## NAALAD2, N-acetylated alpha-linked acidic dipeptidase 2 in Sus scrofa

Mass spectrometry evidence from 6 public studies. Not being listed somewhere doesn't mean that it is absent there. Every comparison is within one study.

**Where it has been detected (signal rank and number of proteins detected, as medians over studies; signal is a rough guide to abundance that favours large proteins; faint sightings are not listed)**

lung	rank 3100 of 4600 (1 study)
lung	rank 4100 of 6100 (1 study)

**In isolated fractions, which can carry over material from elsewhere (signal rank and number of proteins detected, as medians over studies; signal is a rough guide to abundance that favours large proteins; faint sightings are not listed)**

seminal plasma, extracellular vesicles	rank 49 of 1700 (3 studies, 35 to 290)

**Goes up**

360 days vs 60 days of age — backfat of Ningxiang barrow pigs — 1.9× (n=3)